== Mus musculus Dmrta1, Doublesex- and mab-3-related transcription factor A1 ==

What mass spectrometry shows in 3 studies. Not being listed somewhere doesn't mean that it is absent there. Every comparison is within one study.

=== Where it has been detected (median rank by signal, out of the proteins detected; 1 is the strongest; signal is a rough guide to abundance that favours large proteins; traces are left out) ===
* testis [no. 4100 of 8900 (2 studies, 3600 to 4600)]

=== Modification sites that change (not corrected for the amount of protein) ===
* S468 phosphorylation (Q8CFG4): mouse Ba/F3 pro-B cells expressing JAK2 | JAK2 V617F vs wild-type JAK2, both untreated | 1.9x lower (n=4)
* S468 phosphorylation (Q8CFG4): mouse Ba/F3 pro-B cells expressing JAK2 | EPO vs untreated, wild-type JAK2 | 1.8x lower (n=4)